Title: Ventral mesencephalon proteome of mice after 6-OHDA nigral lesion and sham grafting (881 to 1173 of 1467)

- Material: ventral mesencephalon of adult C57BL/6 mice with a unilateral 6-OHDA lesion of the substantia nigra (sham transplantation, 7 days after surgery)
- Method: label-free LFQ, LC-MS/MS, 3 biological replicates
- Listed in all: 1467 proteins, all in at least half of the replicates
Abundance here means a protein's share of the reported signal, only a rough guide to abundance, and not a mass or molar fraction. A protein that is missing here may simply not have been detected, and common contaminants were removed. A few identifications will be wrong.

gene,accession,protein_name,amount (ppm)
Aldh9a1,Q9JLJ2,4-trimethylaminobutyraldehyde dehydrogenase,79
Gdap1l1,Q8VE33,Ganglioside-induced differentiation-associated protein 1-like 1,79
Usp14,Q9JMA1,Ubiquitin carboxyl-terminal hydrolase 14,79
Hibch,Q8QZS1,"3-hydroxyisobutyryl-CoA hydrolase, mitochondrial",78
Rbmx/Rbmxl1,Q9WV02,"RNA-binding motif protein, X chromosome",78
Srcin1,Q9QWI6,SRC kinase signaling inhibitor 1,78
Lin7a,Q8JZS0,Protein lin-7 homolog A,78
Nudc,O35685,Nuclear migration protein nudC,78
Ank3,G5E8K5,Ankyrin-3,78
Slc8a1,P70414,Sodium/calcium exchanger 1,78
Prepl,Q8C167,Prolyl endopeptidase-like,78
Fkbp2,P45878,Peptidyl-prolyl cis-trans isomerase FKBP2,77
Epdr1,Q99M71,Mammalian ependymin-related protein 1,77
Septin4,P28661,Septin-4,77
Ppp3cb,P48453,Serine/threonine-protein phosphatase 2B catalytic subunit beta isoform,77
Rad23b,P54728,UV excision repair protein RAD23 homolog B,76
Hnrnpab,Q99020,Heterogeneous nuclear ribonucleoprotein A/B,76
Sgta,Q8BJU0,Small glutamine-rich tetratricopeptide repeat-containing protein alpha,75
Sptb,P15508,"Spectrin beta chain, erythrocytic",75
Padi2,Q08642,Protein-arginine deiminase type-2,75
Ube2o,Q6ZPJ3,(E3-independent) E2 ubiquitin-conjugating enzyme UBE2O,75
Ndufb8,Q9D6J5,"NADH dehydrogenase [ubiquinone] 1 beta subcomplex subunit 8, mitochondrial",75
Psmb6,Q60692,Proteasome subunit beta type-6,75
Serpina3k,P07759,Serine protease inhibitor A3K,75
Adss2,P46664,Adenylosuccinate synthetase isozyme 2,75
Acot13,Q9CQR4,Acyl-coenzyme A thioesterase 13,75
Hadh,Q61425,"Hydroxyacyl-coenzyme A dehydrogenase, mitochondrial",75
Hap1,O35668,Huntingtin-associated protein 1,75
Ddx3x/D1Pas1,Q62167,ATP-dependent RNA helicase DDX3X,75
Psmb4,P99026,Proteasome subunit beta type-4,74
Arl8a,Q8VEH3,ADP-ribosylation factor-like protein 8A,74
Csnk2b,P67871,Casein kinase II subunit beta,74
Cdh2,P15116,Cadherin-2,74
Ganab,Q8BHN3,Neutral alpha-glucosidase AB,74
Cab39,Q06138,Calcium-binding protein 39,73
Ckap5,A2AGT5,Cytoskeleton-associated protein 5,73
Trim2,Q9ESN6,Tripartite motif-containing protein 2,73
Uso1,Q9Z1Z0,General vesicular transport factor p115,73
Ppp1cc,P63087,Serine/threonine-protein phosphatase PP1-gamma catalytic subunit,73
Sh3bgrl3,Q91VW3,SH3 domain-binding glutamic acid-rich-like protein 3,73
Hdhd2,Q3UGR5,Haloacid dehalogenase-like hydrolase domain-containing protein 2,72
Enpp6,Q8BGN3,Glycerophosphocholine cholinephosphodiesterase ENPP6,72
Lgals1,P16045,Galectin-1,72
Psmc6,P62334,26S proteasome regulatory subunit 10B,72
Slc16a1,P53986,Monocarboxylate transporter 1,72
Rab35,Q6PHN9,Ras-related protein Rab-35,72
Psmd5,Q8BJY1,26S proteasome non-ATPase regulatory subunit 5,72
Ndufb11,O09111,"NADH dehydrogenase [ubiquinone] 1 beta subcomplex subunit 11, mitochondrial",72
Alg2,Q9DBE8,"Alpha-1,3/1,6-mannosyltransferase ALG2",71
Nebl,Q9DC07,LIM zinc-binding domain-containing Nebulette,71
Ppp1r9b,Q6R891,Neurabin-2,71
Glo1,Q9CPU0,Lactoylglutathione lyase,71
Vps26b,Q8C0E2,Vacuolar protein sorting-associated protein 26B,71
Cops8,Q8VBV7,COP9 signalosome complex subunit 8,71
Get3,O54984,ATPase GET3,71
Blmh,Q8R016,Bleomycin hydrolase,70
Sec22b,O08547,Vesicle-trafficking protein SEC22b,70
Dync1li2,Q6PDL0,Cytoplasmic dynein 1 light intermediate chain 2,70
Gria2,P23819,Glutamate receptor 2,70
Cdipt,Q8VDP6,CDP-diacylglycerol--inositol 3-phosphatidyltransferase,70
Nudt3,Q9JI46,Diphosphoinositol polyphosphate phosphohydrolase 1,69
Dpp10,Q6NXK7,Inactive dipeptidyl peptidase 10,69
Eif3a,P23116,Eukaryotic translation initiation factor 3 subunit A,69
Khsrp,Q3U0V1,Far upstream element-binding protein 2,68
Pcbp2,Q61990,Poly(rC)-binding protein 2,68
Lgi3,Q8K406,Leucine-rich repeat LGI family member 3,68
Kif1a,P33173,Kinesin-like protein KIF1A,68
Aifm1,Q9Z0X1,"Apoptosis-inducing factor 1, mitochondrial",68
Etfdh,Q921G7,"Electron transfer flavoprotein-ubiquinone oxidoreductase, mitochondrial",68
Rdx,P26043,Radixin,68
Purb,O35295,Transcriptional regulator protein Pur-beta,67
Vapb,Q9QY76,Vesicle-associated membrane protein-associated protein B,67
Pef1,Q8BFY6,Peflin,67
Mthfd1,Q922D8,"C-1-tetrahydrofolate synthase, cytoplasmic",67
Gnal,Q8CGK7,Guanine nucleotide-binding protein G(olf) subunit alpha,67
Kif5c,P28738,Kinesin heavy chain isoform 5C,66
Ppib,P24369,Peptidyl-prolyl cis-trans isomerase B,66
Dgkb,Q6NS52,Diacylglycerol kinase beta,66
Lmnb1,P14733,Lamin-B1,66
Nherf1,P70441,Na(+)/H(+) exchange regulatory cofactor NHE-RF1,66
Sccpdh,Q8R127,Saccharopine dehydrogenase-like oxidoreductase,65
Srsf1,Q6PDM2,Serine/arginine-rich splicing factor 1,65
Pdia6,Q922R8,Protein disulfide-isomerase A6,65
Ddb1,Q3U1J4,DNA damage-binding protein 1,65
Ppme1,Q8BVQ5,Protein phosphatase methylesterase 1,65
Wdr37,Q8CBE3,WD repeat-containing protein 37,65
Sugt1,Q9CX34,Protein SGT1 homolog,64
Cntn2,Q61330,Contactin-2,64
Chchd6,Q91VN4,MICOS complex subunit Mic25,64
Adss1,P28650,Adenylosuccinate synthetase isozyme 1,64
Ak4,Q9WUR9,"Adenylate kinase 4, mitochondrial",64
Smap1,Q91VZ6,Stromal membrane-associated protein 1,63
Pex5l,Q8C437,PEX5-related protein,63
Abi1,Q8CBW3,Abl interactor 1,63
Rab5b,P61021,Ras-related protein Rab-5B,63
Scp2,P32020,Sterol carrier protein 2,63
Sacm1l,Q9EP69,Phosphatidylinositol-3-phosphatase SAC1,63
Gps1,Q99LD4,COP9 signalosome complex subunit 1,63
Psmc1,P62192,26S proteasome regulatory subunit 4,63
Sec31a,Q3UPL0,Protein transport protein Sec31A,63
Agk,Q9ESW4,"Acylglycerol kinase, mitochondrial",63
H1-0,P10922,Histone H1.0,63
Rps7,P62082,Small ribosomal subunit protein eS7,63
Rnpep,Q8VCT3,Aminopeptidase B,62
Snx1,Q9WV80,Sorting nexin-1,62
Ahsg,P29699,Alpha-2-HS-glycoprotein,62
Gna11,P21278,Guanine nucleotide-binding protein subunit alpha-11,62
Pacs1,Q8K212,Phosphofurin acidic cluster sorting protein 1,62
Mff,Q6PCP5,Mitochondrial fission factor,62
Camk1d,Q8BW96,Calcium/calmodulin-dependent protein kinase type 1D,62
Cul5,Q9D5V5,Cullin-5,61
Pgls,Q9CQ60,6-phosphogluconolactonase,61
Clasp2,Q8BRT1,CLIP-associating protein 2,61
Uba2,Q9Z1F9,SUMO-activating enzyme subunit 2,61
Pccb,Q99MN9,"Propionyl-CoA carboxylase beta chain, mitochondrial",61
Flot1,O08917,Flotillin-1,61
Glrx,Q9QUH0,Glutaredoxin-1,61
Stx12,Q9ER00,Syntaxin-12,61
Pclo,Q9QYX7,Protein piccolo,60
Sri,Q6P069,Sorcin,60
Slc8a2,Q8K596,Sodium/calcium exchanger 2,60
Prkaca,P05132,cAMP-dependent protein kinase catalytic subunit alpha,60
Comtd1,Q8BIG7,Catechol O-methyltransferase domain-containing protein 1,60
Cryz,P47199,Quinone oxidoreductase,60
Nceh1,Q8BLF1,Neutral cholesterol ester hydrolase 1,60
Eif4b,Q8BGD9,Eukaryotic translation initiation factor 4B,59
Tagln2,Q9WVA4,Transgelin-2,59
Lypla2,Q9WTL7,Acyl-protein thioesterase 2,58
Gpr158,Q8C419,Metabotropic glycine receptor,58
Gars1,Q9CZD3,Glycine--tRNA ligase,58
Fyn,P39688,Tyrosine-protein kinase Fyn,58
Blvrb,Q923D2,Flavin reductase (NADPH),57
Clpp,O88696,"ATP-dependent Clp protease proteolytic subunit, mitochondrial",57
Ahi1,Q8K3E5,Jouberin,57
Psmd13,Q9WVJ2,26S proteasome non-ATPase regulatory subunit 13,57
Snx3,O70492,Sorting nexin-3,57
Ube2m,P61082,NEDD8-conjugating enzyme Ubc12,57
Fahd2a,Q3TC72,"Oxaloacetate tautomerase Fahd2a, mitochondrial",57
Nrxn3,Q6P9K9,Neurexin-3,57
Sh3bgrl,Q9JJU8,Adapter Sh3bgrl,56
Sh3gl3,Q62421,Endophilin-A3,56
Pdcd5,P56812,Programmed cell death protein 5,55
Rps2,P25444,Small ribosomal subunit protein uS5,55
Rps16,P14131,Small ribosomal subunit protein uS9,55
Strap,Q9Z1Z2,Serine-threonine kinase receptor-associated protein,55
Hnrnpdl,Q9Z130,Heterogeneous nuclear ribonucleoprotein D-like,55
Atp6v1g1,Q9CR51,V-type proton ATPase subunit G 1,54
Ahcyl2,Q68FL4,Putative adenosylhomocysteinase 3,54
Rabggta,Q9JHK4,Geranylgeranyl transferase type-2 subunit alpha,54
Adcy5,P84309,Adenylate cyclase type 5,54
Rpl5,P47962,Large ribosomal subunit protein uL18,54
Ppp1r14a,Q91VC7,Protein phosphatase 1 regulatory subunit 14A,54
Decr1,Q9CQ62,"2,4-dienoyl-CoA reductase [(3E)-enoyl-CoA-producing], mitochondrial",54
Fkbp8,O35465,Peptidyl-prolyl cis-trans isomerase FKBP8,54
Fkbp4,P30416,Peptidyl-prolyl cis-trans isomerase FKBP4,53
Tpd52,Q62393,Tumor protein D52,53
Uchl3/Uchl4,Q9JKB1,Ubiquitin carboxyl-terminal hydrolase isozyme L3,53
Stx7,O70439,Syntaxin-7,53
Ilf2,Q9CXY6,Interleukin enhancer-binding factor 2,53
Gstz1,Q9WVL0,Maleylacetoacetate isomerase,52
Pa2g4,P50580,Proliferation-associated protein 2G4,52
Ap1g1,P22892,AP-1 complex subunit gamma-1,52
Ensa,P60840,Alpha-endosulfine,52
Suclg2,Q9Z2I8,"Succinate--CoA ligase [GDP-forming] subunit beta, mitochondrial",52
Vta1,Q9CR26,Vacuolar protein sorting-associated protein VTA1 homolog,52
Txndc17,Q9CQM5,Thioredoxin domain-containing protein 17,51
Eps15l1,Q60902,Epidermal growth factor receptor substrate 15-like 1,51
Dync1i1,O88485,Cytoplasmic dynein 1 intermediate chain 1,51
Set,Q9EQU5,Protein SET,50
Aspa,Q8R3P0,Aspartoacylase,50
Baiap3,Q80TT2,BAI1-associated protein 3,50
Pip4k2a,O70172,Phosphatidylinositol 5-phosphate 4-kinase type-2 alpha,50
Ptpn11,P35235,Tyrosine-protein phosphatase non-receptor type 11,50
Psmc2,P46471,26S proteasome regulatory subunit 7,50
Gabarapl2,P60521,Gamma-aminobutyric acid receptor-associated protein-like 2,50
Necab2,Q91ZP9,N-terminal EF-hand calcium-binding protein 2,50
Rps15a,P62245,Small ribosomal subunit protein uS8,50
Vbp1,P61759,Prefoldin subunit 3,50
Rab21,P35282,Ras-related protein Rab-21,50
Kcnj10,Q9JM63,ATP-sensitive inward rectifier potassium channel 10,49
Cbx3,P23198,Chromobox protein homolog 3,49
Arf6,P62331,ADP-ribosylation factor 6,49
Psme1,P97371,Proteasome activator complex subunit 1,49
Psip1,Q99JF8,PC4 and SFRS1-interacting protein,49
Asah1,Q9WV54,Acid ceramidase,49
Stam,P70297,Signal transducing adapter molecule 1,49
Psmb7,P70195,Proteasome subunit beta type-7,49
Prep,Q9QUR6,Prolyl endopeptidase,49
Cul3,Q9JLV5,Cullin-3,49
Serbp1,Q9CY58,SERPINE1 mRNA-binding protein 1,49
Pafah1b3,Q61205,Platelet-activating factor acetylhydrolase IB subunit alpha1,48
Cops5,O35864,COP9 signalosome complex subunit 5,48
Cask,O70589,Peripheral plasma membrane protein CASK,48
Gucy1b1,O54865,Guanylate cyclase soluble subunit beta-1,48
Hpx,Q91X72,Hemopexin,47
Psmd11,Q8BG32,26S proteasome non-ATPase regulatory subunit 11,47
Rab3b,Q9CZT8,Ras-related protein Rab-3B,47
H1-5,P43276,Histone H1.5,47
Ap3d1,O54774,AP-3 complex subunit delta-1,47
Plpbp,Q9Z2Y8,Pyridoxal phosphate homeostasis protein,47
Praf2,Q9JIG8,PRA1 family protein 2,47
Stk39,Q9Z1W9,STE20/SPS1-related proline-alanine-rich protein kinase,47
Nap1l5,Q9JJF0,Nucleosome assembly protein 1-like 5,47
Eif2s1,Q6ZWX6,Eukaryotic translation initiation factor 2 subunit 1,46
Eprs1,Q8CGC7,Bifunctional glutamate/proline--tRNA ligase,46
Ddc,O88533,Aromatic-L-amino-acid decarboxylase,46
Arpc5,Q9CPW4,Actin-related protein 2/3 complex subunit 5,46
Rpl4,Q9D8E6,Large ribosomal subunit protein uL4,46
Kbtbd11,Q8BNW9,Kelch repeat and BTB domain-containing protein 11,46
Gaa,P70699,Lysosomal alpha-glucosidase,46
RTRAF,Q9CQE8,"RNA transcription, translation and transport factor protein",46
Rhot1,Q8BG51,Mitochondrial Rho GTPase 1,46
Snrpd3,P62320,Small nuclear ribonucleoprotein Sm D3,46
Cat,P24270,Catalase,45
Ndufb3,Q9CQZ6,NADH dehydrogenase [ubiquinone] 1 beta subcomplex subunit 3,45
Hnrnpul2,Q00PI9,Heterogeneous nuclear ribonucleoprotein U-like protein 2,45
Itih3,Q61704,Inter-alpha-trypsin inhibitor heavy chain H3,45
Map2k4,P47809,Dual specificity mitogen-activated protein kinase kinase 4,45
Dpp3,Q99KK7,Dipeptidyl peptidase 3,45
Rps5,P97461,Small ribosomal subunit protein uS7,45
Srm,Q64674,Spermidine synthase,45
Txn2,P97493,"Thioredoxin, mitochondrial",45
Gk,Q64516,Glycerol kinase,44
Sdhc,Q9CZB0,"Succinate dehydrogenase cytochrome b560 subunit, mitochondrial",44
Pnp,P23492,Purine nucleoside phosphorylase,44
Ppm1e,Q80TL0,Protein phosphatase 1E,44
Rps19,Q9CZX8,Small ribosomal subunit protein eS19,44
Mlc1,Q8VHK5,Membrane protein MLC1,44
Cntnap2,Q9CPW0,Contactin-associated protein-like 2,44
Ncs1,Q8BNY6,Neuronal calcium sensor 1,44
Cttn,Q60598,Src substrate cortactin,44
Septin9,Q80UG5,Septin-9,44
Mrps31,Q61733,Small ribosomal subunit protein mS31,43
Rap2a,Q80ZJ1,Ras-related protein Rap-2a,43
Sult4a1,P63046,Sulfotransferase 4A1,43
Akap12,Q9WTQ5,A-kinase anchor protein 12,43
Ppt1,O88531,Palmitoyl-protein thioesterase 1,43
Nbea,Q9EPN1,Neurobeachin,43
Srr,Q9QZX7,Serine racemase,43
Fsd1,Q7TPM6,Fibronectin type III and SPRY domain-containing protein 1,43
Ehd1,Q9WVK4,EH domain-containing protein 1,42
Gpx1,P11352,Glutathione peroxidase 1,42
Ptprn2,P80560,Receptor-type tyrosine-protein phosphatase N2,42
Csnk2a1,Q60737,Casein kinase II subunit alpha,42
Stk24/Stk26/Stk25,Q99KH8,Serine/threonine-protein kinase 24,42
Mtch1,Q791T5,Mitochondrial carrier homolog 1,41
Pde1a,Q61481,"Dual specificity calcium/calmodulin-dependent 3',5'-cyclic nucleotide phosphodiesterase 1A",41
Crk,Q64010,Adapter molecule crk,41
Rpn2,Q9DBG6,Dolichyl-diphosphooligosaccharide--protein glycosyltransferase subunit 2,41
Rgs7,O54829,Regulator of G-protein signaling 7,41
Klc2,O88448,Kinesin light chain 2,40
Scn3a,A2ASI5,Sodium channel protein type 3 subunit alpha,40
Dnpep,Q9Z2W0,Aspartyl aminopeptidase,40
Hmox2,O70252,Heme oxygenase 2,40
Xpo7,Q9EPK7,Exportin-7,40
Arrb1,Q8BWG8,Beta-arrestin-1,40
Cyb5a,P56395,Cytochrome b5,40
Rtcb,Q99LF4,RNA-splicing ligase RtcB homolog,40
Isoc2a,P85094,Isochorismatase domain-containing protein 2A,40
Jam3,Q9D8B7,Junctional adhesion molecule C,40
Coro2b,Q8BH44,Coronin-2B,39
Dync1i2,O88487,Cytoplasmic dynein 1 intermediate chain 2,39
Gart,Q64737,Trifunctional purine biosynthetic protein adenosine-3,39
Tmem30a,Q8VEK0,Cell cycle control protein 50A,39
Tpm4,Q6IRU2,Tropomyosin alpha-4 chain,39
Acaa1a/Acaa1b,Q921H8,"3-ketoacyl-CoA thiolase A, peroxisomal",39
Vars1,Q9Z1Q9,Valine--tRNA ligase,39
Pam,P97467,Peptidyl-glycine alpha-amidating monooxygenase,39
Rps27/Rps27l,Q6ZWU9,Small ribosomal subunit protein eS27,39
Hspa2,P17156,Heat shock-related 70 kDa protein 2,39
Rasal1,Q9Z268,RasGAP-activating-like protein 1,39
Abhd12,Q99LR1,Lysophosphatidylserine lipase ABHD12,39
Mecp2,Q9Z2D6,Methyl-CpG-binding protein 2,39
Fnbp1,Q80TY0,Formin-binding protein 1,38
Rpl10a,P53026,Large ribosomal subunit protein uL1,38
Dynlt3,P56387,Dynein light chain Tctex-type 3,38
App,P12023,Amyloid-beta precursor protein,38
Sec13,Q9D1M0,Protein SEC13 homolog,38
Btbd17,Q9DB72,BTB/POZ domain-containing protein 17,38
Hapln1,Q9QUP5,Hyaluronan and proteoglycan link protein 1,38
Sh3bgrl2,Q8BG73,SH3 domain-binding glutamic acid-rich-like protein 2,38
Myef2,Q8C854,Myelin expression factor 2,38
Pip5k1c,O70161,Phosphatidylinositol 4-phosphate 5-kinase type-1 gamma,37
Tpp2,Q64514,Tripeptidyl-peptidase 2,37
Mccc2,Q3ULD5,"Methylcrotonoyl-CoA carboxylase beta chain, mitochondrial",37
Psmc5,P62196,26S proteasome regulatory subunit 8,37
Anxa2,P07356,Annexin A2,37
Gsto1,O09131,Glutathione S-transferase omega-1,37
Anln,Q8K298,Anillin,37
Twf1,Q91YR1,Twinfilin-1,37
Aldh4a1,Q8CHT0,"Delta-1-pyrroline-5-carboxylate dehydrogenase, mitochondrial",37
Caprin1,Q60865,Caprin-1,37
Ank1,Q02357,Ankyrin-1,37